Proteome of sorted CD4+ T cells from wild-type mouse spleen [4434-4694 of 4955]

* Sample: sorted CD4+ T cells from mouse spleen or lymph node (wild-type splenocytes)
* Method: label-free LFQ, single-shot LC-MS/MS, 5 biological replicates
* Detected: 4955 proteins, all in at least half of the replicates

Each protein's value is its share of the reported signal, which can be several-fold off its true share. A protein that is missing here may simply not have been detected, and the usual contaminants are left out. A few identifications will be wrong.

| gene | description | share (ppm) | found in |
| --- | --- | --- | --- |
| Mipep | Mitochondrial intermediate peptidase | 2.6 | 3/5 |
| Fbxo38 | F-box only protein 38 | 2.6 | 4/5 |
| Bsdc1 | BSD domain-containing protein 1 | 2.6 | 4/5 |
| Q3TTL0 | Uncharacterized protein C3orf38 homolog | 2.6 | 3/5 |
| Ppt2 | Lysosomal thioesterase PPT2 | 2.6 | 3/5 |
| Mcfd2 | Multiple coagulation factor deficiency protein 2 homolog | 2.6 | 3/5 |
| Mrpl16 | Large ribosomal subunit protein uL16m | 2.6 | 5/5 |
| Otud7b/Otud7a | OTU domain-containing protein 7B | 2.6 | 3/5 |
| Mcm3ap | Germinal-center associated nuclear protein | 2.6 | 4/5 |
| Plp2 | Proteolipid protein 2 | 2.6 | 4/5 |
| Spice1 | Spindle and centriole-associated protein 1 | 2.6 | 3/5 |
| Gtf2h4 | General transcription factor IIH subunit 4 | 2.5 | 3/5 |
| Haus6 | HAUS augmin-like complex, subunit 6 | 2.5 | 4/5 |
| Mllt3 | Protein AF-9 | 2.5 | 4/5 |
| Q5EBG8 | Uncharacterized protein C1orf50 homolog | 2.5 | 3/5 |
| Tmppe | Transmembrane protein with metallophosphoesterase domain | 2.5 | 5/5 |
| Gdpgp1 | GDP-D-glucose phosphorylase 1 | 2.5 | 4/5 |
| Cog7 | Conserved oligomeric Golgi complex subunit 7 | 2.5 | 5/5 |
| Dcp2 | m7GpppN-mRNA hydrolase | 2.5 | 3/5 |
| Hid1 | Protein HID1 | 2.5 | 4/5 |
| Tgs1 | Trimethylguanosine synthase | 2.5 | 3/5 |
| Fga | Fibrinogen alpha chain | 2.5 | 3/5 |
| Med18 | Mediator of RNA polymerase II transcription subunit 18 | 2.5 | 3/5 |
| Tram1 | Translocating chain-associated membrane protein 1 | 2.5 | 3/5 |
| Gemin6 | Gem-associated protein 6 | 2.5 | 5/5 |
| Zfp825 | Zinc finger protein 825 | 2.5 | 5/5 |
| Ndufaf4 | NADH dehydrogenase [ubiquinone] 1 alpha subcomplex assembly factor 4 | 2.5 | 5/5 |
| Znf451 | E3 SUMO-protein ligase ZNF451 | 2.5 | 3/5 |
| Ercc3 | General transcription and DNA repair factor IIH helicase/translocase subunit XPB | 2.5 | 5/5 |
| Polr1b | DNA-directed RNA polymerase I subunit RPA2 | 2.5 | 3/5 |
| Smarcal1 | SWI/SNF-related matrix-associated actin-dependent regulator of chromatin subfamily A-like protein 1 | 2.5 | 5/5 |
| Dnaaf5 | Dynein axonemal assembly factor 5 | 2.5 | 4/5 |
| Aldoc | Fructose-bisphosphate aldolase C | 2.5 | 3/5 |
| Wdr45b | WD repeat domain phosphoinositide-interacting protein 3 | 2.4 | 4/5 |
| Wdr59 | GATOR2 complex protein WDR59 | 2.4 | 5/5 |
| Actr6 | Actin-related protein 6 | 2.4 | 5/5 |
| Rhot1 | Mitochondrial Rho GTPase 1 | 2.4 | 4/5 |
| Thap12 | 52 kDa repressor of the inhibitor of the protein kinase | 2.4 | 3/5 |
| Sirt6 | NAD-dependent protein deacylase sirtuin-6 | 2.4 | 5/5 |
| Prxl2b | Prostamide/prostaglandin F synthase | 2.4 | 3/5 |
| Marcks | Myristoylated alanine-rich C-kinase substrate | 2.4 | 3/5 |
| 2310022A10Rik | Uncharacterized protein C19orf47 homolog | 2.4 | 5/5 |
| Atp1b1 | Sodium/potassium-transporting ATPase subunit beta-1 | 2.4 | 5/5 |
| Dapp1 | Dual adapter for phosphotyrosine and 3-phosphotyrosine and 3-phosphoinositide | 2.4 | 3/5 |
| Gtpbp8 | GTP-binding protein 8 | 2.4 | 3/5 |
| Dhps | Deoxyhypusine synthase | 2.4 | 4/5 |
| Dnajb4 | DnaJ homolog subfamily B member 4 | 2.4 | 5/5 |
| Atf2 | Cyclic AMP-dependent transcription factor ATF-2 | 2.4 | 4/5 |
| Kdm4a | Lysine-specific demethylase 4A | 2.4 | 4/5 |
| Wdhd1 | WD repeat and HMG-box DNA-binding protein 1 | 2.4 | 3/5 |
| Adck1 | AarF domain-containing protein kinase 1 | 2.4 | 5/5 |
| Hdac8 | Histone deacetylase 8 | 2.4 | 5/5 |
| Ncoa6 | Nuclear receptor coactivator 6 | 2.4 | 3/5 |
| Rps19bp1 | Active regulator of SIRT1 | 2.4 | 3/5 |
| Pcmtd1 | Protein-L-isoaspartate O-methyltransferase domain-containing protein 1 | 2.4 | 5/5 |
| Med31 | Mediator of RNA polymerase II transcription subunit 31 | 2.3 | 3/5 |
| Map2k7 | Dual specificity mitogen-activated protein kinase kinase 7 | 2.3 | 4/5 |
| Nedd9 | Enhancer of filamentation 1 | 2.3 | 4/5 |
| Bloc1s6 | Biogenesis of lysosome-related organelles complex 1 subunit 6 | 2.3 | 4/5 |
| Cpm | Carboxypeptidase M | 2.3 | 3/5 |
| Bach1 | Transcription regulator protein BACH1 | 2.3 | 4/5 |
| Pdlim4 | PDZ and LIM domain protein 4 | 2.3 | 3/5 |
| Fra10ac1 | Protein FRA10AC1 homolog | 2.3 | 5/5 |
| Zyg11b | Protein zyg-11 homolog B | 2.3 | 3/5 |
| Tnks1bp1 | 182 kDa tankyrase-1-binding protein | 2.3 | 5/5 |
| Foxj3 | Forkhead box protein J3 | 2.3 | 4/5 |
| Agpat5 | 1-acyl-sn-glycerol-3-phosphate acyltransferase epsilon | 2.3 | 4/5 |
| Cmc4 | Cx9C motif-containing protein 4 | 2.3 | 3/5 |
| Ankrd39 | Ankyrin repeat domain-containing protein 39 | 2.3 | 4/5 |
| Apoo | MICOS complex subunit Mic26 | 2.3 | 3/5 |
| Optn | Optineurin | 2.3 | 4/5 |
| Ifit3 | Interferon-induced protein with tetratricopeptide repeats 3 | 2.3 | 5/5 |
| Avil | Advillin | 2.3 | 4/5 |
| Gpn1 | GPN-loop GTPase 1 | 2.3 | 4/5 |
| Zcrb1 | Zinc finger CCHC-type and RNA-binding motif-containing protein 1 | 2.3 | 3/5 |
| Cd200 | OX-2 membrane glycoprotein | 2.3 | 4/5 |
| Surf2 | Surfeit locus protein 2 | 2.3 | 5/5 |
| Iglc2 | Ig lambda-2 chain C region | 2.3 | 4/5 |
| Pknox1 | Homeobox protein PKNOX1 | 2.3 | 4/5 |
| Kdm3a | Lysine-specific demethylase 3A | 2.3 | 3/5 |
| Nrbf2 | Nuclear receptor-binding factor 2 | 2.3 | 4/5 |
| Akt1s1 | Proline-rich AKT1 substrate 1 | 2.3 | 5/5 |
| Q922M7 | Ashwin | 2.3 | 4/5 |
| Ralgapb | Ral GTPase-activating protein subunit beta | 2.2 | 4/5 |
| Bag3 | BAG family molecular chaperone regulator 3 | 2.2 | 5/5 |
| Poglut1 | Protein O-glucosyltransferase 1 | 2.2 | 4/5 |
| Ogg1 | N-glycosylase/DNA lyase | 2.2 | 3/5 |
| Tbc1d2b | TBC1 domain family member 2B | 2.2 | 3/5 |
| Opa3 | Optic atrophy 3 protein homolog | 2.2 | 3/5 |
| Rasa2 | Ras GTPase-activating protein 2 | 2.2 | 3/5 |
| Gid4 | Glucose-induced degradation protein 4 homolog | 2.2 | 4/5 |
| Ino80 | Chromatin-remodeling ATPase INO80 | 2.2 | 4/5 |
| Rptor | Regulatory-associated protein of mTOR | 2.2 | 4/5 |
| Pals2 | Protein PALS2 | 2.2 | 3/5 |
| Uimc1 | BRCA1-A complex subunit RAP80 | 2.2 | 3/5 |
| Nufip2 | FMR1-interacting protein NUFIP2 | 2.2 | 5/5 |
| Irf8 | Interferon regulatory factor 8 | 2.2 | 3/5 |
| Relch | RAB11-binding protein RELCH | 2.2 | 3/5 |
| Micu1 | Calcium uptake protein 1, mitochondrial | 2.2 | 5/5 |
| Cks1b | Cyclin-dependent kinases regulatory subunit 1 | 2.2 | 3/5 |
| Tstd3 | Thiosulfate sulfurtransferase/rhodanese-like domain-containing protein 3 | 2.2 | 4/5 |
| Rad9a | Cell cycle checkpoint control protein RAD9A | 2.2 | 3/5 |
| Psme4 | Proteasome activator complex subunit 4 | 2.2 | 4/5 |
| Hacl1 | 2-hydroxyacyl-CoA lyase 1 | 2.2 | 4/5 |
| Arhgef11 | Rho guanine nucleotide exchange factor 11 | 2.2 | 5/5 |
| Fbxo4 | F-box only protein 4 | 2.2 | 3/5 |
| Kctd17 | Potassium channel tetramerisation domain containing 17 | 2.2 | 5/5 |
| Nsun5 | 28S rRNA (cytosine-C(5))-methyltransferase | 2.2 | 4/5 |
| Dusp19 | Dual specificity protein phosphatase 19 | 2.2 | 3/5 |
| Crybg1 | Crystallin beta-gamma domain containing 1 | 2.2 | 5/5 |
| Rabgef1 | Rab5 GDP/GTP exchange factor | 2.2 | 3/5 |
| Eml1 | Echinoderm microtubule-associated protein-like 1 | 2.2 | 4/5 |
| Tfeb | Transcription factor EB | 2.1 | 3/5 |
| Il2rg | Cytokine receptor common subunit gamma | 2.1 | 4/5 |
| Crat | Carnitine O-acetyltransferase | 2.1 | 5/5 |
| Gng10 | Guanine nucleotide-binding protein G(I)/G(S)/G(O) subunit gamma-10 | 2.1 | 3/5 |
| Nmnat3 | Nicotinamide/nicotinic acid mononucleotide adenylyltransferase 3 | 2.1 | 5/5 |
| Rnf123 | E3 ubiquitin-protein ligase RNF123 | 2.1 | 3/5 |
| Hmgn3 | High mobility group nucleosome-binding domain-containing protein 3 | 2.1 | 5/5 |
| Smad1/Smad5 | Mothers against decapentaplegic homolog 1 | 2.1 | 3/5 |
| Vps37b | Vacuolar protein sorting-associated protein 37B | 2.1 | 4/5 |
| Cib1 | Calcium and integrin-binding protein 1 | 2.1 | 5/5 |
| Pex3 | Peroxisomal biogenesis factor 3 | 2.1 | 5/5 |
| Ncaph2 | Condensin-2 complex subunit H2 | 2.1 | 3/5 |
| Atp11c | Phospholipid-transporting ATPase 11C | 2.1 | 3/5 |
| Coq3 | Ubiquinone biosynthesis O-methyltransferase, mitochondrial | 2.1 | 3/5 |
| Coq8a | Atypical kinase COQ8A, mitochondrial | 2.1 | 3/5 |
| Rif1 | Telomere-associated protein RIF1 | 2.1 | 3/5 |
| Srpk2 | SRSF protein kinase 2 | 2.1 | 4/5 |
| Ybx3 | Y-box-binding protein 3 | 2.1 | 3/5 |
| Ampd3 | AMP deaminase 3 | 2.1 | 4/5 |
| Cep128 | Centrosomal protein of 128 kDa | 2.1 | 4/5 |
| F8a1 | 40-kDa huntingtin-associated protein | 2.1 | 3/5 |
| Basp1 | Brain acid soluble protein 1 | 2.1 | 4/5 |
| Map3k7 | Mitogen-activated protein kinase kinase kinase 7 | 2.1 | 4/5 |
| Aagab | Alpha- and gamma-adaptin-binding protein p34 | 2.1 | 3/5 |
| Stam | Signal transducing adapter molecule 1 | 2.1 | 3/5 |
| Sgf29 | SAGA-associated factor 29 | 2.1 | 3/5 |
| Nars2 | Asparaginyl-tRNA synthetase | 2.1 | 5/5 |
| Mfn2 | Mitofusin-2 | 2.1 | 3/5 |
| Ckap4 | Cytoskeleton-associated protein 4 | 2.1 | 4/5 |
| L3mbtl3 | Lethal(3)malignant brain tumor-like protein 3 | 2.1 | 5/5 |
| Limk2 | LIM domain kinase 2 | 2 | 4/5 |
| Hmox1 | Heme oxygenase 1 | 2 | 5/5 |
| Bloc1s2 | Biogenesis of lysosome-related organelles complex 1 subunit 2 | 2 | 3/5 |
| Tmx2 | Thioredoxin-related transmembrane protein 2 | 2 | 3/5 |
| Rab28 | Ras-related protein Rab-28 | 2 | 3/5 |
| Cept1 | Choline/ethanolaminephosphotransferase 1 | 2 | 5/5 |
| Map3k20 | Mitogen-activated protein kinase kinase kinase 20 | 2 | 4/5 |
| Phka2 | Phosphorylase b kinase regulatory subunit alpha, liver isoform | 2 | 4/5 |
| Borcs6 | BLOC-1-related complex subunit 6 | 2 | 3/5 |
| Itgb3 | Integrin beta-3 | 2 | 5/5 |
| Lemd3 | Inner nuclear membrane protein Man1 | 2 | 5/5 |
| Ankrd52 | Serine/threonine-protein phosphatase 6 regulatory ankyrin repeat subunit C | 2 | 4/5 |
| Kmt2d | Histone-lysine N-methyltransferase 2D | 2 | 5/5 |
| Flywch1 | FLYWCH-type zinc finger-containing protein 1 | 2 | 3/5 |
| Clptm1 | Putative lipid scramblase CLPTM1 | 2 | 3/5 |
| Fbxo3 | F-box only protein 3 | 2 | 4/5 |
| Pan3 | PAN2-PAN3 deadenylation complex subunit Pan3 | 2 | 4/5 |
| Rnf25 | E3 ubiquitin-protein ligase RNF25 | 2 | 4/5 |
| Gstm5 | Glutathione S-transferase Mu 5 | 2 | 4/5 |
| Hip1 | Huntingtin-interacting protein 1 | 2 | 3/5 |
| Slfn9 | Schlafen family member 9 | 2 | 3/5 |
| Znf654 | Zinc finger protein 654 | 2 | 5/5 |
| Chchd1 | Small ribosomal subunit protein mS37 | 2 | 4/5 |
| Bad | Bcl2-associated agonist of cell death | 2 | 4/5 |
| Gins3 | DNA replication complex GINS protein PSF3 | 2 | 3/5 |
| Slc4a1 | Band 3 anion transport protein | 1.9 | 4/5 |
| Ncapd3 | Condensin-2 complex subunit D3 | 1.9 | 4/5 |
| Tnrc6b | Trinucleotide repeat-containing gene 6B protein | 1.9 | 5/5 |
| Hck | Tyrosine-protein kinase HCK | 1.9 | 3/5 |
| Nom1 | Nucleolar MIF4G domain-containing protein 1 | 1.9 | 3/5 |
| Bloc1s4 | Biogenesis of lysosome-related organelles complex 1 subunit 4 | 1.9 | 4/5 |
| Arhgap26 | Rho GTPase-activating protein 26 | 1.9 | 4/5 |
| Erlec1 | Endoplasmic reticulum lectin 1 | 1.9 | 4/5 |
| Nqo1 | NAD(P)H dehydrogenase [quinone] 1 | 1.9 | 3/5 |
| Sntb2 | Beta-2-syntrophin | 1.9 | 3/5 |
| Kif3b | Kinesin-like protein KIF3B | 1.9 | 3/5 |
| Mrgbp | MRG/MORF4L-binding protein | 1.9 | 3/5 |
| Abcg1 | ATP-binding cassette sub-family G member 1 | 1.9 | 3/5 |
| Stk38l | Serine/threonine-protein kinase 38-like | 1.9 | 4/5 |
| Mkrn2 | E3 ubiquitin-protein ligase makorin-2 | 1.9 | 3/5 |
| Ifrd1 | Interferon-related developmental regulator 1 | 1.9 | 4/5 |
| Rpp38 | Ribonuclease P protein subunit p38 | 1.9 | 4/5 |
| Ppbp | Chemokine subfamily B Cys-X-Cys | 1.9 | 3/5 |
| Hemk2 | Methyltransferase HEMK2 | 1.9 | 3/5 |
| Xrn1 | 5'-3' exoribonuclease 1 | 1.9 | 3/5 |
| Eya3 | Protein phosphatase EYA3 | 1.9 | 3/5 |
| Tfrc | Transferrin receptor protein 1 | 1.9 | 5/5 |
| Wdtc1 | WD and tetratricopeptide repeats protein 1 | 1.9 | 3/5 |
| Zbtb20 | Zinc finger and BTB domain-containing protein 20 | 1.9 | 3/5 |
| Arnt | Aryl hydrocarbon receptor nuclear translocator | 1.9 | 3/5 |
| Raf1 | RAF proto-oncogene serine/threonine-protein kinase | 1.9 | 3/5 |
| Znf574 | Zinc finger protein 574 | 1.9 | 3/5 |
| Pdp2 | [Pyruvate dehydrogenase [acetyl-transferring]]-phosphatase 2, mitochondrial | 1.8 | 3/5 |
| Phykpl | 5-phosphohydroxy-L-lysine phospho-lyase | 1.8 | 5/5 |
| Pan2 | PAN2-PAN3 deadenylation complex catalytic subunit Pan2 | 1.8 | 5/5 |
| Rere | Arginine-glutamic acid dipeptide repeats protein | 1.8 | 4/5 |
| Smn1 | Survival motor neuron protein | 1.8 | 4/5 |
| Prdm10 | PR domain zinc finger protein 10 | 1.8 | 3/5 |
| Tango2 | Transport and Golgi organization 2 homolog | 1.8 | 3/5 |
| Zc3h7a | Zinc finger CCCH type containing 7 A | 1.8 | 3/5 |
| Wdr20 | WD repeat-containing protein 20 | 1.8 | 3/5 |
| Nfia | Nuclear factor 1 A-type | 1.8 | 3/5 |
| Csad | Cysteine sulfinic acid decarboxylase | 1.8 | 4/5 |
| Myo1d | Unconventional myosin-Id | 1.8 | 4/5 |
| Itgav | Integrin alpha-V | 1.8 | 3/5 |
| Kif1b | Kinesin-like protein KIF1B | 1.8 | 4/5 |
| Ube2l6 | Ubiquitin/ISG15-conjugating enzyme E2 L6 | 1.8 | 3/5 |
| Pitpnm2 | Membrane-associated phosphatidylinositol transfer protein 2 | 1.8 | 3/5 |
| Rbks | Ribokinase | 1.8 | 3/5 |
| Slc9a9 | Sodium/hydrogen exchanger 9 | 1.8 | 3/5 |
| Itpr1 | Inositol 1,4,5-trisphosphate-gated calcium channel ITPR1 | 1.8 | 5/5 |
| Rnasel | 2-5A-dependent ribonuclease | 1.8 | 3/5 |
| Slc12a7 | Solute carrier family 12 member 7 | 1.8 | 3/5 |
| Them4 | Acyl-coenzyme A thioesterase THEM4 | 1.8 | 4/5 |
| Ccdc88a | Girdin | 1.8 | 3/5 |
| Bank1 | B-cell scaffold protein with ankyrin repeats | 1.8 | 4/5 |
| Spta1 | Spectrin alpha chain, erythrocytic 1 | 1.8 | 5/5 |
| Lrp1 | Prolow-density lipoprotein receptor-related protein 1 | 1.8 | 3/5 |
| Fcsk | L-fucose kinase | 1.7 | 4/5 |
| Wars2 | Tryptophan--tRNA ligase, mitochondrial | 1.7 | 3/5 |
| Tsen34 | tRNA-splicing endonuclease subunit Sen34 | 1.7 | 5/5 |
| Tbc1d8b | TBC1 domain family member 8B | 1.7 | 3/5 |
| Nkiras2 | NF-kappa-B inhibitor-interacting Ras-like protein 2 | 1.7 | 3/5 |
| Gda | Guanine deaminase | 1.7 | 3/5 |
| Haus1 | HAUS augmin-like complex subunit 1 | 1.7 | 3/5 |
| Ankle2 | Ankyrin repeat and LEM domain-containing protein 2 | 1.7 | 3/5 |
| Gba1 | Lysosomal acid glucosylceramidase | 1.7 | 3/5 |
| Pik3ap1 | Phosphoinositide 3-kinase adapter protein 1 | 1.7 | 4/5 |
| Sp2 | Transcription factor Sp2 | 1.7 | 5/5 |
| Trabd | TraB domain-containing protein | 1.7 | 3/5 |
| Rnf214 | RING finger protein 214 | 1.7 | 3/5 |
| Ap4m1 | AP-4 complex subunit mu-1 | 1.7 | 3/5 |
| Ssh2 | Protein phosphatase Slingshot homolog 2 | 1.7 | 4/5 |
| Tinf2 | TERF1-interacting nuclear factor 2 | 1.7 | 4/5 |
| Fastkd2 | FAST kinase domain-containing protein 2, mitochondrial | 1.7 | 4/5 |
| Tcf25 | Ribosome quality control complex subunit TCF25 | 1.7 | 3/5 |
| Nhlrc3 | NHL repeat-containing protein 3 | 1.7 | 3/5 |
| Mrps24 | Small ribosomal subunit protein uS3m | 1.7 | 3/5 |
| Alkbh6 | Probable RNA/DNA demethylase ALKBH6 | 1.7 | 3/5 |
| Kiaa2013 | Uncharacterized protein KIAA2013 | 1.7 | 4/5 |
| Znf263 | Zinc finger protein 263 | 1.7 | 3/5 |
| Gorasp1 | Golgi reassembly-stacking protein 1 | 1.7 | 5/5 |
| Zkscan3 | Zinc finger protein with KRAB and SCAN domains 3 | 1.7 | 5/5 |
| Jagn1 | Protein jagunal homolog 1 | 1.7 | 4/5 |
| Ctbp2 | C-terminal-binding protein 2 | 1.7 | 4/5 |
| Slc16a1 | Monocarboxylate transporter 1 | 1.7 | 5/5 |
| Snx4 | Sorting nexin-4 | 1.7 | 5/5 |
| Pde3b | cGMP-inhibited 3',5'-cyclic phosphodiesterase 3B | 1.7 | 5/5 |
| Itpr2 | Inositol 1,4,5-trisphosphate-gated calcium channel ITPR2 | 1.7 | 5/5 |
| Ccdc90b | Coiled-coil domain-containing protein 90B, mitochondrial | 1.7 | 4/5 |
| Med21 | Mediator of RNA polymerase II transcription subunit 21 | 1.7 | 3/5 |
| Ly6c2 | Lymphocyte antigen 6C2 | 1.6 | 3/5 |
| Klc2 | Kinesin light chain 2 | 1.6 | 3/5 |
| Tax1bp3 | Tax1-binding protein 3 | 1.6 | 3/5 |
| Nomo1 | BOS complex subunit NOMO1 | 1.6 | 5/5 |
| Smug1 | Single-strand selective monofunctional uracil DNA glycosylase | 1.6 | 4/5 |
| Selenow | Selenoprotein W | 1.6 | 5/5 |
| Pou2f1 | POU domain, class 2, transcription factor 1 | 1.6 | 3/5 |
| Mroh1 | Maestro heat-like repeat-containing protein family member 1 | 1.6 | 3/5 |